CHLRE_03g200250v5 – Uncharacterized protein, Chlamydomonas reinhardtii

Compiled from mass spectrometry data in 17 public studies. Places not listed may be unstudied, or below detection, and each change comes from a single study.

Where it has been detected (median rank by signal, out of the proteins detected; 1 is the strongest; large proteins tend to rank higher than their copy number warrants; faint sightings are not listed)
- cultured cells — no. 480 of 2400 (14 studies, middle half 410 to 600)

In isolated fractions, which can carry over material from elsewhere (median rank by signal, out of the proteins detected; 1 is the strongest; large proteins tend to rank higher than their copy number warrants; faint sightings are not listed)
- cultured cells, membranes — no. 200 of 1800 (1 study)
- cultured cells, thylakoids — no. 660 of 2200 (1 study)

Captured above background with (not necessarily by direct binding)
- anti-HA pull-downs of plastid ribosomes (uL5c-HA) from Chlamydomonas reinhardtii CC-1690 cells vs anti-HA pull-downs from Chlamydomonas reinhardtii CC-1690 cells without HA-tagged protein | uL5c-HA pull-down vs untagged control, both after 15 min at 40 °C | 6x (n=3)